**Plasmodium falciparum PF3D7_1456300 Uncharacterized protein**

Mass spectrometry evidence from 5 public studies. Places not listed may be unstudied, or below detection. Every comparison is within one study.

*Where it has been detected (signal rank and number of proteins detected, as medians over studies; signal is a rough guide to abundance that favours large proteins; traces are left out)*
gametocytes: rank 1100 of 4300 (1 study)
stage V gametocytes: rank 1200 of 2300 (1 study)
cultured cells: rank 1600 of 3800 (2 studies)
asexual blood stage (Plasmodium falciparum with Homo sapiens): rank 2700 of 5900 (1 study)

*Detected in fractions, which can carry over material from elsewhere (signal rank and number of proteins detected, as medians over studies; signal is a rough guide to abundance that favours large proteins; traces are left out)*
gametocytes, 35-45% sucrose fraction: rank 410 of 1700 (1 study)
gametocytes, 25-35% sucrose fraction: rank 490 of 1600 (1 study)
gametocytes, 45-60% sucrose fraction: rank 510 of 1700 (1 study)